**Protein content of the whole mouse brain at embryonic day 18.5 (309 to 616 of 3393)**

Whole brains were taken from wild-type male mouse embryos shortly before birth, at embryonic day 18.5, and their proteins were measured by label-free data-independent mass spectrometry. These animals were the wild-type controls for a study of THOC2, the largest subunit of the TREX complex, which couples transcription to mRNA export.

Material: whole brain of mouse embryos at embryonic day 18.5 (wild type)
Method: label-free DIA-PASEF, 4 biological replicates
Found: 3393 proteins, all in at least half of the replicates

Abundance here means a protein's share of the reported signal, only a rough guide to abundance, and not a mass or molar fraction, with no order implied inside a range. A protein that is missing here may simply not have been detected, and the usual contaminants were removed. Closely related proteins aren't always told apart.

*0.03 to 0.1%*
Active breakpoint cluster region-related protein (Abr); 3-ketoacyl-CoA thiolase A, peroxisomal (Acaa1a); Alpha-centractin (Actr1a); Actin-related protein 2 (Actr2); Aldehyde dehydrogenase, mitochondrial (Aldh2); Fructose-bisphosphate aldolase C (Aldoc); Annexin A2 (Anxa2); Annexin A5 (Anxa5); AP-1 complex subunit beta-1 (Ap1b1); AP-2 complex subunit beta (Ap2b1); ADP-ribosylation factor-like protein 3 (Arl3).
ATP synthase F(1) complex subunit gamma, mitochondrial (Atp5f1c); ATP synthase F(0) complex subunit g, mitochondrial (Atp5mg); ATP synthase peripheral stalk subunit F6, mitochondrial (Atp5pf); ATP synthase peripheral stalk subunit OSCP, mitochondrial (Atp5po); V-type proton ATPase subunit d 1 (Atp6v0d1); Ataxin-10 (Atxn10); Apoptosis regulator BAX (Bax); D-beta-hydroxybutyrate dehydrogenase, mitochondrial (Bdh1); eIF5-mimic protein 2 (Bzw1); eIF5-mimic protein 1 (Bzw2); Calreticulin (Calr).
OX-2 membrane glycoprotein (Cd200); Hsp90 co-chaperone Cdc37 (Cdc37); Charged multivesicular body protein 5 (Chmp5); Clathrin heavy chain 1 (Cltc); Contactin-1 (Cntn1); Cytochrome c oxidase subunit 7A2, mitochondrial (Cox7a2); Aspartate--tRNA ligase, cytoplasmic (Dars1); Acyl-CoA-binding protein (Dbi); Dynactin subunit 2 (Dctn2); N(G),N(G)-dimethylarginine dimethylaminohydrolase 1 (Ddah1); Spliceosome RNA helicase Ddx39b (Ddx39b).
ATP-dependent RNA helicase DHX15 (Dhx15); ATP-dependent RNA helicase A (Dhx9); Dystrophin (Dmd); Dihydropyrimidinase-related protein 4 (Dpysl4); Elongation factor 1-alpha 2 (Eef1a2); Eukaryotic translation initiation factor 2 subunit 2 (Eif2s2); Eukaryotic translation initiation factor 3 subunit A (Eif3a); Eukaryotic translation initiation factor 4H (Eif4h); Lactoylglutathione lyase (Glo1); Histone H2A type 2-B (H2ac21); Heterogeneous nuclear ribonucleoprotein D-like (Hnrnpdl).
Heterogeneous nuclear ribonucleoprotein L (Hnrnpl); Heterogeneous nuclear ribonucleoprotein U-like protein 2 (Hnrnpul2); GTPase HRas (Hras); Heat shock factor-binding protein 1 (Hsbp1); Interleukin enhancer-binding factor 2 (Ilf2); Interleukin enhancer-binding factor 3 (Ilf3); Inositol monophosphatase 1 (Impa1); Jupiter microtubule associated homolog 1 (Jpt1); BTB/POZ domain-containing protein KCTD12 (Kctd12); Kinesin heavy chain isoform 5C (Kif5c); Importin subunit beta-1 (Kpnb1).
MARCKS-related protein (Marcksl1); Macrophage migration inhibitory factor (Mif); MOB-like protein phocein (Mob4); Adenylyltransferase and sulfurtransferase MOCS3 (Mocs3); Mannose-P-dolichol utilization defect 1 protein (Mpdu1); Myelin expression factor 2 (Myef2); Myosin-10 (Myh10); Myosin regulatory light chain 12B (Myl12b); Myosin light polypeptide 6 (Myl6); Neuron navigator 1 (Nav1); NAD(P)H-hydrate epimerase (Naxe).
NADH-ubiquinone oxidoreductase 75 kDa subunit, mitochondrial (Ndufs1); NADH dehydrogenase [ubiquinone] flavoprotein 2, mitochondrial (Ndufv2); E3 ubiquitin-protein ligase NEDD4 (Nedd4); Nestin (Nes); Non-POU domain-containing octamer-binding protein (Nono); Sterol-4-alpha-carboxylate 3-dehydrogenase, decarboxylating (Nsdhl); Cleavage and polyadenylation specificity factor subunit 5 (Nudt21); Polyadenylate-binding protein 1 (Pabpc1); Platelet-activating factor acetylhydrolase IB subunit beta (Pafah1b1); Bifunctional phosphoribosylaminoimidazole carboxylase/phosphoribosylaminoimidazole succinocarboxamide synthetase (Paics); Poly(rC)-binding protein 1 (Pcbp1).
Protein disulfide-isomerase A4 (Pdia4); Prefoldin subunit 2 (Pfdn2); Prohibitin-2 (Phb2); D-3-phosphoglycerate dehydrogenase (Phgdh); Peptidyl-prolyl cis-trans isomerase C (Ppic); Serine/threonine-protein phosphatase 2A catalytic subunit alpha isoform (Ppp2ca); Serine/threonine-protein phosphatase 2A 65 kDa regulatory subunit A alpha isoform (Ppp2r1a); Calcineurin subunit B type 1 (Ppp3r1); Peroxiredoxin-like 2A (Prxl2a); Prosaposin (Psap); PC4 and SFRS1-interacting protein (Psip1).
Proteasome subunit alpha type-4 (Psma4); Proteasome subunit beta type-1 (Psmb1); 26S proteasome regulatory subunit 4 (Psmc1); 26S proteasome regulatory subunit 8 (Psmc5); 26S proteasome regulatory subunit 10B (Psmc6); 26S proteasome non-ATPase regulatory subunit 11 (Psmd11); 26S proteasome non-ATPase regulatory subunit 13 (Psmd13); Ras-related protein Rab-14 (Rab14); Ras-related protein Rab-6A (Rab6a); Protein RCC2 (Rcc2); Large ribosomal subunit protein uL1 (Rpl10a).
Large ribosomal subunit protein uL14 (Rpl23); Large ribosomal subunit protein uL23 (Rpl23a); Large ribosomal subunit protein eL24 (Rpl24); Large ribosomal subunit protein eL27 (Rpl27); Large ribosomal subunit protein eL38 (Rpl38); Large ribosomal subunit protein uL18 (Rpl5); Small ribosomal subunit protein uS12 (Rps23); Serine--tRNA ligase, cytoplasmic (Sars1); Selenide, water dikinase 1 (Sephs1); Solute carrier family 25 member 3 (Slc25a3); Small nuclear ribonucleoprotein E (Snrpe).
Small nuclear ribonucleoprotein G (Snrpg); Serine/arginine-rich splicing factor 7 (Srsf7); Syntaxin-1B (Stx1b); Syntaxin-binding protein 1 (Stxbp1); Novel acetylcholine receptor chaperone (Tmem35a); Lamina-associated polypeptide 2, isoforms alpha/zeta (Tmpo); DNA topoisomerase 2-beta (Top2b); Tropomyosin alpha-3 chain (Tpm3); Cytochrome b-c1 complex subunit 1, mitochondrial (Uqcrc1); Cytochrome b-c1 complex subunit Rieske, mitochondrial (Uqcrfs1); Vesicle-associated membrane protein-associated protein B (Vapb).
Non-selective voltage-gated ion channel VDAC1 (Vdac1); Non-selective voltage-gated ion channel VDAC3 (Vdac3); Vacuolar protein sorting-associated protein 35 (Vps35); WD repeat-containing protein 1 (Wdr1); BUB3-interacting and GLEBS motif-containing protein ZNF207 (Znf207).

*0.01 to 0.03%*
Acyl-coenzyme A thioesterase 2, mitochondrial (Acot2); Alpha-actinin-4 (Actn4); ADP-ribosylhydrolase ARH1 (Adprh); Adenosylhomocysteinase (Ahcy); A-kinase anchor protein 12 (Akap12); Aldo-keto reductase family 1 member A1 (Akr1a1); Aldo-keto reductase family 1 member B1 (Akr1b1); CD166 antigen (Alcam); Cytosolic 10-formyltetrahydrofolate dehydrogenase (Aldh1l1); Ankyrin-2 (Ank2); Acidic leucine-rich nuclear phosphoprotein 32 family member B (Anp32b); AP-2 complex subunit alpha-1 (Ap2a1); AP-2 complex subunit mu (Ap2m1); Apoptosis inhibitor 5 (Api5); Actin-related protein 2/3 complex subunit 2 (Arpc2).
Actin-related protein 2/3 complex subunit 3 (Arpc3); Sodium/potassium-transporting ATPase subunit beta-3 (Atp1b3); Plasma membrane calcium-transporting ATPase 2 (Atp2b2); V-type proton ATPase subunit B, brain isoform (Atp6v1b2); V-type proton ATPase subunit E 1 (Atp6v1e1); V-type proton ATPase subunit H (Atp6v1h); Complement component 1 Q subcomponent-binding protein, mitochondrial (C1qbp); Calcyclin-binding protein (Cacybp); Calretinin (Calb2); Calumenin (Calu); Caprin-1 (Caprin1); F-actin-capping protein subunit beta (Capzb); Carbonyl reductase [NADPH] 1 (Cbr1); T-complex protein 1 subunit eta (Cct7); Cell division control protein 42 homolog (Cdc42).
Charged multivesicular body protein 6 (Chmp6); Cold-inducible RNA-binding protein (Cirbp); Chloride intracellular channel protein 1 (Clic1); Coatomer subunit beta (Copb1); Crk-like protein (Crkl); Catenin alpha-2 (Ctnna2); Cytochrome c, somatic (Cycs); Dolichyl-diphosphooligosaccharide--protein glycosyltransferase subunit DAD1 (Dad1); Dynactin subunit 1 (Dctn1); Dolichyl-diphosphooligosaccharide--protein glycosyltransferase 48 kDa subunit (Ddost); Probable ATP-dependent RNA helicase DDX6 (Ddx6); 7-dehydrocholesterol reductase (Dhcr7); Dihydrolipoyllysine-residue acetyltransferase component of pyruvate dehydrogenase complex, mitochondrial (Dlat); Dihydrolipoyllysine-residue succinyltransferase component of 2-oxoglutarate dehydrogenase complex, mitochondrial (Dlst); Dynamin-3 (Dnm3).
Protein Dr1 (Dr1); Cytoplasmic dynein 1 light intermediate chain 1 (Dync1li1); Dynein light chain roadblock-type 1 (Dynlrb1); Elongation factor 1-beta (Eef1b); Eukaryotic translation initiation factor 3 subunit F (Eif3f); Eukaryotic initiation factor 4A-III (Eif4a3); Electron transfer flavoprotein subunit alpha, mitochondrial (Etfa); Protein FAM98B (Fam98b); Farnesyl pyrophosphate synthase (Fdps); Fumarate hydratase, mitochondrial (Fh); Peptidyl-prolyl cis-trans isomerase FKBP2 (Fkbp2); Far upstream element-binding protein 1 (Fubp1); Glycine--tRNA ligase (Gars1); Glyoxalase domain-containing protein 4 (Glod4); GMP synthase [glutamine-hydrolyzing] (Gmps).
Guanine nucleotide-binding protein G(z) subunit alpha (Gnaz); Guanine nucleotide-binding protein G(I)/G(S)/G(T) subunit beta-1 (Gnb1); Guanine nucleotide-binding protein G(I)/G(S)/G(O) subunit gamma-12 (Gng12); Neuronal membrane glycoprotein M6-a (Gpm6a); COP9 signalosome complex subunit 1 (Gps1); Glutathione S-transferase Mu 1 (Gstm1); Histidine--tRNA ligase, cytoplasmic (Hars1); Histone deacetylase 2 (Hdac2); Hepatoma-derived growth factor-related protein 3 (Hdgfl3); High mobility group protein B1 (Hmgb1); Heterogeneous nuclear ribonucleoprotein A0 (Hnrnpa0); Heterogeneous nuclear ribonucleoprotein H2 (Hnrnph2); Neuron-specific calcium-binding protein hippocalcin (Hpca); Very-long-chain 3-oxoacyl-CoA reductase (Hsd17b12); Heat shock 70 kDa protein 12A (Hspa12a).
10 kDa heat shock protein, mitochondrial (Hspe1); Heat shock protein 105 kDa (Hsph1); Hypoxia up-regulated protein 1 (Hyou1); Isocitrate dehydrogenase [NADP], mitochondrial (Idh2); Isopentenyl-diphosphate Delta-isomerase 1 (Idi1); MICOS complex subunit Mic60 (Immt); Importin-5 (Ipo5); Importin-7 (Ipo7); LIM and SH3 domain protein 1 (Lasp1); Leucine-rich repeat-containing protein 4B (Lrrc4b); Amine oxidase [flavin-containing] A (Maoa); Microtubule-associated protein 1A (Map1a); Dual specificity mitogen-activated protein kinase kinase 6 (Map2k6); Microtubule-associated protein 6 (Map6); Mitogen-activated protein kinase 1 (Mapk1).
Microtubule-associated protein RP/EB family member 3 (Mapre3); Myosin-11 (Myh11); NADH dehydrogenase [ubiquinone] 1 alpha subcomplex subunit 13 (Ndufa13); NADH dehydrogenase [ubiquinone] 1 beta subcomplex subunit 6 (Ndufb6); Adaptin ear-binding coat-associated protein 1 (Necap1); Neuronal growth regulator 1 (Negr1); Neurofibromin (Nf1); Neurolysin, mitochondrial (Nln); Neurexin-1 (Nrxn1); Nuclear pore complex protein Nup93 (Nup93); Protein O-GlcNAcase (Oga); Proliferation-associated protein 2G4 (Pa2g4); Serine/threonine-protein kinase PAK 1 (Pak1); ProSAAS (Pcsk1n); Prefoldin subunit 6 (Pfdn6).
Profilin-2 (Pfn2); Prohibitin 1 (Phb1); GPI ethanolamine phosphate transferase 3, catalytic subunit (Pigo); Inorganic pyrophosphatase (Ppa1); Peptidyl-prolyl cis-trans isomerase D (Ppid); Peroxiredoxin-6 (Prdx6); Prolyl endopeptidase (Prep); cAMP-dependent protein kinase type II-beta regulatory subunit (Prkar2b); Pre-mRNA-processing factor 19 (Prpf19); Phosphoserine aminotransferase (Psat1); Proteasome subunit alpha type-1 (Psma1); Proteasome subunit alpha type-2 (Psma2); Proteasome subunit alpha type-3 (Psma3); Proteasome subunit alpha type-5 (Psma5); Proteasome subunit beta type-7 (Psmb7).
26S proteasome non-ATPase regulatory subunit 1 (Psmd1); 26S proteasome non-ATPase regulatory subunit 14 (Psmd14); 26S proteasome non-ATPase regulatory subunit 2 (Psmd2); 26S proteasome non-ATPase regulatory subunit 3 (Psmd3); 26S proteasome non-ATPase regulatory subunit 7 (Psmd7); Proteasome activator complex subunit 1 (Psme1); Polypyrimidine tract-binding protein 2 (Ptbp2); Serine/threonine-protein phosphatase 2A activator (Ptpa); Glycogen phosphorylase, brain form (Pygb); Ras-related protein Rab-10 (Rab10); Ras-related protein Rab-18 (Rab18); Ras-related protein Rab-1B (Rab1b); Ras-related protein Rab-3A (Rab3a); UV excision repair protein RAD23 homolog B (Rad23b); Ras-related protein Ral-A (Rala).
Histone-binding protein RBBP7 (Rbbp7); Radixin (Rdx); Large ribosomal subunit protein eL19 (Rpl19); Large ribosomal subunit protein uL3 (Rpl3); Dolichyl-diphosphooligosaccharide--protein glycosyltransferase subunit 1 (Rpn1); Small ribosomal subunit protein eS10 (Rps10); Small ribosomal subunit protein uS19 (Rps15); Small ribosomal subunit protein eS24 (Rps24); Reticulon-3 (Rtn3); Small COPII coat GTPase SAR1B (Sar1b); Secernin-1 (Scrn1); Succinate dehydrogenase [ubiquinone] iron-sulfur subunit, mitochondrial (Sdhb); Neuronal-specific septin-3 (Septin3); Alpha-1-antitrypsin 1-1 (Serpina1a/Serpina1c); Splicing factor 1 (Sf1).
Sideroflexin-3 (Sfxn3); S-phase kinase-associated protein 1 (Skp1); Tricarboxylate transport protein, mitochondrial (Slc25a1); Electrogenic aspartate/glutamate antiporter SLC25A12, mitochondrial (Slc25a12); Amino acid transporter heavy chain SLC3A2 (Slc3a2); Survival of motor neuron-related-splicing factor 30 (Smndc1); Alpha-synuclein (Snca); Staphylococcal nuclease domain-containing protein 1 (Snd1); U1 small nuclear ribonucleoprotein 70 kDa (Snrnp70); Small nuclear ribonucleoprotein-associated protein B (Snrpb/Snrpn); Superoxide dismutase [Mn], mitochondrial (Sod2); Signal peptidase complex subunit 2 (Spcs2); Spectrin alpha chain, erythrocytic 1 (Spta1); Stathmin-2 (Stmn2); Serine-threonine kinase receptor-associated protein (Strap).
Activated RNA polymerase II transcriptional coactivator p15 (Sub1); Synapsin-2 (Syn2); Synaptogyrin-3 (Syngr3); Transaldolase (Taldo1); Tubulin-folding cofactor B (Tbcb); DNA topoisomerase 1 (Top1); Tropomyosin alpha-4 chain (Tpm4); Translationally-controlled tumor protein (Tpt1); Thioredoxin domain-containing protein 17 (Txndc17); Thioredoxin domain-containing protein 9 (Txndc9); Thioredoxin-like protein 1 (Txnl1); Thioredoxin reductase 1, cytoplasmic (Txnrd1); Splicing factor U2AF 65 kDa subunit (U2af2); Ubiquitin carboxyl-terminal hydrolase isozyme L3 (Uchl3); Ubiquitin carboxyl-terminal hydrolase 14 (Usp14).
Synaptic vesicle membrane protein VAT-1 homolog-like (Vat1l); Xaa-Pro aminopeptidase 1 (Xpnpep1).